CELE_Y53F4B.21 (HEPN_LA2681 domain-containing protein), Caenorhabditis elegans

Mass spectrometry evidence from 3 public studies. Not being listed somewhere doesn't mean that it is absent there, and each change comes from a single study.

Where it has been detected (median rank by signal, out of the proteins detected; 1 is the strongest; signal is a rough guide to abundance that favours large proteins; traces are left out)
  young adult  #2600 of 5400 (1 study)

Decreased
  whole L1 larvae of Caenorhabditis elegans (wild type N2) | UV-B (60 mJ/cm2, 6 h) vs mock treatment | 2.1x (n=5)
  whole L1 larvae of Caenorhabditis elegans lin-52(n771) mutants | UV-B (60 mJ/cm2, 6 h) vs mock treatment | 2.1x (n=5)

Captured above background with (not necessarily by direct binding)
  streptavidin pull-downs from Caenorhabditis elegans worms | UFD-3 TurboID pull-down vs no TurboID control | quantified only in UFD-3 TurboID (n=3)